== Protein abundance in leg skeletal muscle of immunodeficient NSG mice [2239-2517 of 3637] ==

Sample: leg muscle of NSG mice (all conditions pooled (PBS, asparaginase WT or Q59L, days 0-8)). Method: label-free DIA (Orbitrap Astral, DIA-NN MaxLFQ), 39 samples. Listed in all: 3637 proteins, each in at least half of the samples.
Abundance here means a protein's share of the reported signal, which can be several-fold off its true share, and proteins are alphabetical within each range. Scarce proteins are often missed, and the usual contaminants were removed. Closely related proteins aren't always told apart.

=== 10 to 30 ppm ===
Aacs (Acetoacetyl-CoA synthetase); Abi1 (Abl interactor 1); Abraxas2 (BRISC complex subunit Abraxas 2); Acat3 (Acetyl-Coenzyme A acetyltransferase 3); Acox3 (Peroxisomal acyl-coenzyme A oxidase 3); Acsf3 (Malonate--CoA ligase ACSF3, mitochondrial); Acss2 (Acetyl-coenzyme A synthetase, cytoplasmic); Afg1l (AFG1-like ATPase); Agt (Angiotensinogen); Ak6 (Adenylate kinase isoenzyme 6); Aldh1l2 (Mitochondrial 10-formyltetrahydrofolate dehydrogenase); Amacr (Alpha-methylacyl-CoA racemase); Ank2 (Ankyrin-2); Api5 (Apoptosis inhibitor 5); Apoc1 (Apolipoprotein C-I); Araf (Serine/threonine-protein kinase A-Raf); Arfip1 (Arfaptin-1); Arhgef7 (Rho guanine nucleotide exchange factor 7); Arrb1 (Beta-arrestin-1); As3mt (Arsenite methyltransferase); Asb2 (Ankyrin repeat and SOCS box protein 2); Asph (Aspartyl/asparaginyl beta-hydroxylase); Atp6v0a1 (V-type proton ATPase 116 kDa subunit a 1); Atp6v1d (V-type proton ATPase subunit D).
Atp8a1 (Phospholipid-transporting ATPase IA); Bnip3 (BCL2/adenovirus E1B 19 kDa protein-interacting protein 3); Bola3 (BolA-like protein 3); C2cd2 (C2 domain-containing protein 2); C8a (Complement component C8 alpha chain); Ca5b (Carbonic anhydrase 5B, mitochondrial); Cacna1g (Voltage-dependent T-type calcium channel subunit alpha); Cad (Multifunctional protein CAD); Carm1 (Histone-arginine methyltransferase CARM1); Cars2 (Probable cysteine--tRNA ligase, mitochondrial); Ccdc134 (Coiled-coil domain-containing protein 134); Ccdc22 (Coiled-coil domain-containing protein 22); Ccdc50 (Coiled-coil domain-containing protein 50); Ccs (Copper chaperone for superoxide dismutase); Cd2ap (CD2-associated protein); Cds2 (Phosphatidate cytidylyltransferase 2); Cfi (Complement factor I); Chac2 (Putative glutathione-specific gamma-glutamylcyclotransferase 2); Chchd7 (Coiled-coil-helix-coiled-coil-helix domain-containing protein 7); Ciapin1 (Anamorsin); Cluh (Clustered mitochondria protein homolog); Cnp (2',3'-cyclic-nucleotide 3'-phosphodiesterase); Colgalt1 (Procollagen galactosyltransferase 1); Copb1 (Coatomer subunit beta).
Copz1 (Coatomer subunit zeta-1); Coq3 (Ubiquinone biosynthesis O-methyltransferase, mitochondrial); Coro1a (Coronin-1A); Coro7 (Coronin-7); Cpb2 (Carboxypeptidase B2); Cpsf7 (Cleavage and polyadenylation specificity factor subunit 7); Csnk1a1 (Casein kinase I isoform alpha); Csnk2a2 (Casein kinase II subunit alpha'); Ctnnb1 (Catenin beta-1); Ctps1 (CTP synthase 1); Cyp27a1 (Sterol 26-hydroxylase, mitochondrial); Dcun1d2 (DCN1-like protein 2); Ddx42 (ATP-dependent RNA helicase DDX42); Ddx46 (Probable ATP-dependent RNA helicase DDX46); Dhodh (Dihydroorotate dehydrogenase (quinone), mitochondrial); Dis3l2 (DIS3-like exonuclease 2); Dnajc10 (DnaJ homolog subfamily C member 10); Dnajc7 (DnaJ homolog subfamily C member 7); Dnase1l1 (Deoxyribonuclease-1-like 1); Dpp8 (Dipeptidyl peptidase 8); Drg1 (Developmentally-regulated GTP-binding protein 1); Dusp13b (Dual specificity protein phosphatase 13B); Ecpas (Proteasome adapter and scaffold protein ECM29); Eef1akmt1 (EEF1A lysine methyltransferase 1).
Eepd1 (Endonuclease/exonuclease/phosphatase family domain-containing protein 1); Eftud2 (116 kDa U5 small nuclear ribonucleoprotein component); Eif3e (Eukaryotic translation initiation factor 3 subunit E); Eif3k (Eukaryotic translation initiation factor 3 subunit K); Elac2 (Zinc phosphodiesterase ELAC protein 2); Emc1 (ER membrane protein complex subunit 1); Emc4 (ER membrane protein complex subunit 4); Epn1 (Epsin-1); Epn2 (Epsin-2); Etfrf1 (Electron transfer flavoprotein regulatory factor 1); Exoc7 (Exocyst complex component 7); Faf1 (FAS-associated factor 1); Fam162a (Protein FAM162A); Fbxw5 (F-box/WD repeat-containing protein 5); Fcgbp (Mucin-2); Fdxr (NADPH:adrenodoxin oxidoreductase, mitochondrial); Fkbp9 (Peptidyl-prolyl cis-trans isomerase FKBP9); Fndc1 (Fibronectin type III domain-containing protein 1); Galk1 (Galactokinase); Galm (Galactose mutarotase); Gba1 (Lysosomal acid glucosylceramidase); Gfm2 (Ribosome-releasing factor 2, mitochondrial); Glg1 (Golgi apparatus protein 1); Glrx5 (Glutaredoxin-related protein 5, mitochondrial).
Gnai2 (Guanine nucleotide-binding protein G(i) subunit alpha-2); Gnpda2 (Glucosamine-6-phosphate deaminase 2); Gns (N-acetylglucosamine-6-sulfatase); Golga2 (Golgin subfamily A member 2); Grsf1 (G-rich sequence factor 1); Gsk3b (Glycogen synthase kinase-3 beta); Hccs (Holocytochrome c-type synthase); Hcfc1 (Host cell factor 1); Hdgfl2 (Hepatoma-derived growth factor-related protein 2); Hikeshi (Protein Hikeshi); Hnrnpul1 (Heterogeneous nuclear ribonucleoprotein U-like protein 1); Hsd11b1 (11-beta-hydroxysteroid dehydrogenase 1); Hspa4l (Heat shock 70 kDa protein 4L); Ik (Protein Red); Ikbkg (NF-kappa-B essential modulator); Ilf2 (Interleukin enhancer-binding factor 2); Irgm1 (Immunity-related GTPase family M protein 1); Isca1 (Iron-sulfur cluster assembly 1 homolog, mitochondrial); Ist1 (IST1 homolog); Kcnj11 (ATP-sensitive inward rectifier potassium channel 11); Kctd12 (BTB/POZ domain-containing protein KCTD12); Khk (Ketohexokinase); Klc1 (Kinesin light chain 1); Lamtor1 (Ragulator complex protein LAMTOR1).
Larp4b (La-related protein 4B); Lima1 (LIM domain and actin-binding protein 1); Lman1 (Protein ERGIC-53); Lmod2 (Leiomodin-2); Lnpep (Leucyl-cystinyl aminopeptidase); Lpcat3 (Lysophospholipid acyltransferase 5); Lpl (Lipoprotein lipase); Lrrc2 (Leucine-rich repeat-containing protein 2); Lrrc59 (Leucine-rich repeat-containing protein 59); Lsm12 (Protein LSM12); Magohb (Protein mago nashi homolog 2); Man2a2 (Alpha-mannosidase 2x); Map1b (Microtubule-associated protein 1B); Mapk9 (Mitogen-activated protein kinase 9); Mars1 (Methionine--tRNA ligase, cytoplasmic); Mast4 (Microtubule-associated serine/threonine-protein kinase 4); Mfn1 (Mitofusin-1); Mia2 (Melanoma inhibitory activity protein 2); Mipep (Mitochondrial intermediate peptidase); Mlf2 (Myeloid leukemia factor 2); Mrpl1 (Large ribosomal subunit protein uL1m); Mrpl18 (Large ribosomal subunit protein uL18m); Mrpl3 (Large ribosomal subunit protein uL3m); Mrpl37 (Large ribosomal subunit protein mL37).
Mrpl43 (Large ribosomal subunit protein mL43); Mrpl47 (Large ribosomal subunit protein uL29m); Mrpl58 (Large ribosomal subunit protein mL62); Mrpl9 (Large ribosomal subunit protein bL9m); Mrps24 (Small ribosomal subunit protein uS3m); Mrps26 (Small ribosomal subunit protein mS26); Mrps30 (Large ribosomal subunit protein mL65); Mrps31 (Small ribosomal subunit protein mS31); Mtfr1l (Mitochondrial fission regulator 1-like); Mtpn (Myotrophin); Myl10 (Myosin regulatory light chain 10); Naa10 (N-alpha-acetyltransferase 10); Naa15 (N-alpha-acetyltransferase 15, NatA auxiliary subunit); Naprt (Nicotinate phosphoribosyltransferase); Ndel1 (Nuclear distribution protein nudE-like 1); Ndufaf5 (Arginine-hydroxylase NDUFAF5, mitochondrial); Nes (Nestin); Nhlrc2 (NHL repeat-containing protein 2); Nsun2 (RNA cytosine C(5)-methyltransferase NSUN2); Nucb2 (Nucleobindin-2); Nudt14 (Uridine diphosphate glucose pyrophosphatase NUDT14); Nudt19 (Acyl-coenzyme A diphosphatase NUDT19); Nudt7 (Peroxisomal coenzyme A diphosphatase NUDT7); Ogfr (Opioid growth factor receptor).
Ogt (UDP-N-acetylglucosamine--peptide N-acetylglucosaminyltransferase 110 kDa subunit); Optn (Optineurin); P33monox (Putative monooxygenase p33MONOX); Pars2 (Probable proline--tRNA ligase, mitochondrial); Pcm1 (Pericentriolar material 1 protein); Pdcd10 (Programmed cell death protein 10); Pdlim4 (PDZ and LIM domain protein 4); Pfas (Phosphoribosylformylglycinamidine synthase); Pgm2 (Phosphopentomutase); Pgm3 (Phosphoacetylglucosamine mutase); Pigt (GPI-anchor transamidase component PIGT); Plcb3 (1-phosphatidylinositol 4,5-bisphosphate phosphodiesterase beta-3); Plod3 (Multifunctional procollagen lysine hydroxylase and glycosyltransferase LH3); Pnkp (Bifunctional polynucleotide phosphatase/kinase); Poglut1 (Protein O-glucosyltransferase 1); Polr2m (DNA-directed RNA polymerase II subunit GRINL1A); Popdc1 (Popeye domain-containing protein 1); Ppat (Amidophosphoribosyltransferase); Ppie (Peptidyl-prolyl cis-trans isomerase E); Ppm1f (Protein phosphatase 1F); Ppp1cc (Serine/threonine-protein phosphatase PP1-gamma catalytic subunit); Ppp1r11 (E3 ubiquitin-protein ligase PPP1R11); Ppp2r2d (Serine/threonine-protein phosphatase 2A 55 kDa regulatory subunit B delta isoform); Prpf8 (Pre-mRNA-processing-splicing factor 8).
Prrc2c (Protein PRRC2C); Psmb10 (Proteasome subunit beta type-10); Ptrhd1 (Putative peptidyl-tRNA hydrolase PTRHD1); Pwp1 (Periodic tryptophan protein 1 homolog); Pxn (Paxillin); Q9D7E4 (UPF0449 protein C19orf25 homolog); Rab11fip5 (Rab11 family-interacting protein 5); Rabep1 (Rab GTPase-binding effector protein 1); Rabggtb (Geranylgeranyl transferase type-2 subunit beta); Rabl3 (Rab-like protein 3); Raly (RNA-binding protein Raly); Ranbp3 (Ran-binding protein 3); Rap1a (Ras-related protein Rap-1A); Raph1 (Ras association (RalGDS/AF-6) and pleckstrin homology domains 1); Rbm25 (RNA-binding protein 25); Rbp7 (Retinoid-binding protein 7); Rcn1 (Reticulocalbin-1); Rhot1 (Mitochondrial Rho GTPase 1); Rilp (Rab-interacting lysosomal protein); Rilpl1 (RILP-like protein 1); Rnaset2a/Rnaset2b (Ribonuclease T2-A); Rragc (Ras-related GTP-binding protein C); Rras (Ras-related protein R-Ras); Rras2 (Ras-related protein R-Ras2).
Sae1 (SUMO-activating enzyme subunit 1); Safb (Scaffold attachment factor B1); Sap30bp (SAP30-binding protein); Sccpdh (Saccharopine dehydrogenase-like oxidoreductase); Scpep1 (Retinoid-inducible serine carboxypeptidase); Sec16a (Protein transport protein Sec16A); Sec23ip (SEC23-interacting protein); Sec61a2 (Protein transport protein Sec61 subunit alpha isoform 2); Seh1l (Nucleoporin SEH1); Selenoo (Protein adenylyltransferase SelO, mitochondrial); Sephs2 (Selenide, water dikinase 2); Serpinb9 (Leukocyte elastase inhibitor); Serpind1 (Heparin cofactor 2); Setd3 (Actin-histidine N-methyltransferase); Sh3gl1 (Endophilin-A2); Sh3glb2 (Endophilin-B2); Shank3 (SH3 and multiple ankyrin repeat domains protein 3); Sik3 (Serine/threonine-protein kinase SIK3); Slc41a3 (Solute carrier family 41 member 3); Slk (STE20-like serine/threonine-protein kinase); Smarcc2 (SWI/SNF complex subunit SMARCC2); Smim20 (Small integral membrane protein 20); Snf8 (Vacuolar-sorting protein SNF8); Snrpa (U1 small nuclear ribonucleoprotein A).
Snx1 (Sorting nexin-1); Snx9 (Sorting nexin-9); Spart (Spartin); Spcs3 (Signal peptidase complex subunit 3); Srprb (Signal recognition particle receptor subunit beta); Srrm2 (Serine/arginine repetitive matrix protein 2); Stard10 (START domain-containing protein 10); Stat5b (Signal transducer and activator of transcription 5B); Sult1a1 (Sulfotransferase 1A1); Supt5h (Transcription elongation factor SPT5); Tbc1d10b (TBC1 domain family member 10B); Thumpd1 (THUMP domain-containing protein 1); Tinagl1 (Tubulointerstitial nephritis antigen-like); Tkfc (Triokinase/FMN cyclase); Tmem143 (Transmembrane protein 143); Tmem223 (Transmembrane protein 223); Tmf1 (TATA element modulatory factor); Tmx1 (Thioredoxin-related transmembrane protein 1); Tmx4 (Thioredoxin-related transmembrane protein 4); Tomm70 (Mitochondrial import receptor subunit TOM70); Tpd52 (Tumor protein D52); Tpmt (Thiopurine S-methyltransferase); Trappc2l (Trafficking protein particle complex subunit 2-like protein); Triobp (TRIO and F-actin-binding protein).
Tsnax (Translin-associated protein X); Ubfd1 (Ubiquitin domain-containing protein UBFD1); Ubqln4 (Ubiquilin-4); Ugdh (UDP-glucose 6-dehydrogenase); Uqcc1 (Ubiquinol-cytochrome c reductase complex assembly factor 1); Usp13 (Ubiquitin carboxyl-terminal hydrolase 13); Usp9x (Ubiquitin carboxyl-terminal hydrolase 9X); Vcpip1 (Deubiquitinating protein VCPIP1); Vps4a (Vacuolar protein sorting-associated protein 4A); Vwf (von Willebrand factor); Wdr44 (WD repeat-containing protein 44); Wdr77 (Methylosome protein WDR77); Ybx1 (Y-box-binding protein 1); Ybx2 (Y-box-binding protein 2); Yme1l1 (ATP-dependent zinc metalloprotease YME1L1).